## NDUFS8 (Complex I-23kD), Gallus gallus

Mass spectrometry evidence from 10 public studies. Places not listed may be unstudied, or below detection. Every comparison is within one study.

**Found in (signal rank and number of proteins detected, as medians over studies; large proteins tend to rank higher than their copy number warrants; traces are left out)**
- liver: #600 of 5300 (1 study)
- midbrain: #1100 of 5800 (1 study)
- brain: #1500 of 6300 (1 study)
- chondrogenic micromass culture: #1600 of 5900 (1 study)
- DT40 cells: #1600 of 5100 (2 studies, 1200 to 1900)
- embryonic fibroblasts: #1600 of 2300 (1 study)
- bursa of Fabricius (Gallus gallus with Reticuloendotheliosis virus): #3600 of 5600 (1 study)

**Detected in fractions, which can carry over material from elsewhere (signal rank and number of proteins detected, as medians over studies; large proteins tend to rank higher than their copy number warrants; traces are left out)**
- pectoralis major muscle, sarcoplasmic reticulum: #420 of 1700 (1 study)

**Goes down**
- day 15 vs day 1 of chondrogenic culture — chondrogenic micromass cultures from chicken embryonic limb bud chondroprogenitor cells — 3.7x (n=3)
- day 6 vs day 1 of chondrogenic culture — chondrogenic micromass cultures from chicken embryonic limb bud chondroprogenitor cells — 6.4x (n=3)

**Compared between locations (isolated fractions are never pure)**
- migrasomes (trypsin) vs cell body — Gallus gallus embryo cells — 2.6x higher (n=2)